**Interferon-gamma response of cultured human liver endothelial cells**

Primary human liver endothelial cells were grown in culture and either left untreated or treated with interferon-gamma. This cytokine engages JAK1/JAK2 and STAT1 to induce interferon-stimulated genes, including those for antigen presentation and tryptophan breakdown.

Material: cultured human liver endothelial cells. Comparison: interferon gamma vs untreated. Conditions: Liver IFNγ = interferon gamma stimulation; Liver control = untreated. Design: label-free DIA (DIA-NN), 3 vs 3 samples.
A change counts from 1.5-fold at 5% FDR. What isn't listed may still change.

Of 8343 proteins tested, 71 were higher and 1 lower in “Liver IFNγ” than in “Liver control”.

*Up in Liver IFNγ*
symbol	protein_id	description	factor
IDO1	P14902	Indoleamine 2,3-dioxygenase 1	67-fold
IFIT3	O14879	Interferon-induced protein with tetratricopeptide repeats 3	42-fold
GBP6/GBP4	Q6ZN66	Guanylate-binding protein 6	35-fold
GBP1	P32455	Guanylate-binding protein 1	33-fold
GBP4	Q96PP9	Guanylate-binding protein 4	33-fold
IFI30	P13284	Gamma-interferon-inducible lysosomal thiol reductase	33-fold
HLA-F	P30511	HLA class I histocompatibility antigen, alpha chain F	23-fold
ISG20	Q96AZ6	Interferon-stimulated gene 20 kDa protein	21-fold
GBP7/GBP4	Q8N8V2	Guanylate-binding protein 7	16-fold
MX1	P20591	Interferon-induced GTP-binding protein Mx1	15-fold
BST2	Q10589	Bone marrow stromal antigen 2	14-fold
IFIH1	Q9BYX4	Interferon-induced helicase C domain-containing protein 1	12-fold
GBP2	P32456	Guanylate-binding protein 2	10-fold
APOL3	O95236	Apolipoprotein L3	9.8-fold
SP110	Q9HB58	Sp110 nuclear body protein	8-fold
CD274	Q9NZQ7	Programmed cell death 1 ligand 1	7.6-fold
PSMB9	P28065	Proteasome subunit beta type-9	7.1-fold
TAP1	Q03518	Antigen peptide transporter 1	7-fold
APOL2	Q9BQE5	Apolipoprotein L2	6.5-fold
WARS1	P23381	Tryptophan--tRNA ligase, cytoplasmic	6.3-fold
DPYD	Q12882	Dihydropyrimidine dehydrogenase [NADP(+)]	6.1-fold
SAMD9L	Q8IVG5	Sterile alpha motif domain-containing protein 9-like	6-fold
TAP2	Q03519	Antigen peptide transporter 2	5.5-fold
PARP14	Q460N5	Protein mono-ADP-ribosyltransferase PARP14	5.2-fold
JAK2	O60674	Tyrosine-protein kinase JAK2	5.1-fold
PSMB10	P40306	Proteasome subunit beta type-10	5-fold
LGALS9	O00182	Galectin-9	4.9-fold
NMI	Q13287	N-myc-interactor	4.8-fold
SAMHD1	Q9Y3Z3	Deoxynucleoside triphosphate triphosphohydrolase SAMHD1	4.8-fold
STAT2	P52630	Signal transducer and activator of transcription 2	4.7-fold
TAPBP	O15533	Tapasin	4.6-fold
IFI35	P80217	Interferon-induced 35 kDa protein	4.2-fold
HLA-B	P01889	HLA class I histocompatibility antigen, B alpha chain	4.2-fold
UBE2L6	O14933	Ubiquitin/ISG15-conjugating enzyme E2 L6	4.2-fold
IL15RA	Q13261	Interleukin-15 receptor subunit alpha	4.1-fold
HELZ2	Q9BYK8	3'-5' exoribonuclease HELZ2	4.1-fold
CSF1	P09603	Macrophage colony-stimulating factor 1	4-fold
LAP3	P28838	Cytosol aminopeptidase	3.9-fold
ISG15	P05161	Ubiquitin-like protein ISG15	3.9-fold
IRF9	Q00978	Interferon regulatory factor 9	3.8-fold
TRAFD1	O14545	TRAF-type zinc finger domain-containing protein 1	3.8-fold
RNF213	Q63HN8	E3 ubiquitin-protein ligase RNF213	3.6-fold
NUB1	Q9Y5A7	NEDD8 ultimate buster 1	3.4-fold
IFIT5	Q13325	Interferon-induced protein with tetratricopeptide repeats 5	3.3-fold
B2M	P61769	Beta-2-microglobulin	3.2-fold
DDX60	Q8IY21	Probable ATP-dependent RNA helicase DDX60	3.1-fold
PARP9	Q8IXQ6	Protein mono-ADP-ribosyltransferase PARP9	2.8-fold
HLA-A	P04439	HLA class I histocompatibility antigen, A alpha chain	2.7-fold
CASP10	Q92851	Caspase-10	2.5-fold
TRIM21	P19474	E3 ubiquitin-protein ligase TRIM21	2.5-fold
HLA-E	P13747	HLA class I histocompatibility antigen, alpha chain E	2.5-fold
MLKL	Q8NB16	Mixed lineage kinase domain-like protein	2.4-fold
IFITM3	Q01628	Interferon-induced transmembrane protein 3	2.4-fold
VRK2	Q86Y07	Serine/threonine-protein kinase VRK2	2.4-fold
GOLM1	Q8NBJ4	Golgi membrane protein 1	2.2-fold
CTSO	P43234	Cathepsin O	2-fold
RBCK1	Q9BYM8	RanBP-type and C3HC4-type zinc finger-containing protein 1	1.9-fold

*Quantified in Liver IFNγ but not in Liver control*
gene	accession	protein	replicates_detected
CD74	P04233	HLA class II histocompatibility antigen gamma chain	3/3
HLA-DRA	P01903	HLA class II histocompatibility antigen, DR alpha chain	3/3
HLA-DRB1	P01911	HLA class II histocompatibility antigen, DRB1 beta chain	3/3
HLA-DPA1	P20036	HLA class II histocompatibility antigen, DP alpha 1 chain	3/3
SLC15A3	Q8IY34	Solute carrier family 15 member 3	3/3
EPSTI1	Q96J88	Epithelial-stromal interaction protein 1	3/3
IL18BP	O95998	Interleukin-18-binding protein	3/3
CMPK2	Q5EBM0	UMP-CMP kinase 2, mitochondrial	3/3
HLA-DMB	P28068	HLA class II histocompatibility antigen, DM beta chain	3/3
XAF1	Q6GPH4	XIAP-associated factor 1	3/3
HLA-DOA	P06340	HLA class II histocompatibility antigen, DO alpha chain	3/3
CXCL16	Q9H2A7	C-X-C motif chemokine 16	3/3
RTP4	Q96DX8	Receptor-transporting protein 4	3/3
CIITA	P33076	MHC class II transactivator	3/3

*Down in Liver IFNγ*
gene_name	protein_id	description	factor
TNFRSF10D	Q9UBN6	Tumor necrosis factor receptor superfamily member 10D	7.2-fold

IDO1 is the most strongly induced protein, followed by IFIT3 and guanylate-binding proteins. IFI30, a lysosomal thiol reductase that is needed to process antigens for MHC class II, rises alongside class II chains that are detected only after treatment. JAK2, part of the receptor's own signalling machinery, is also increased.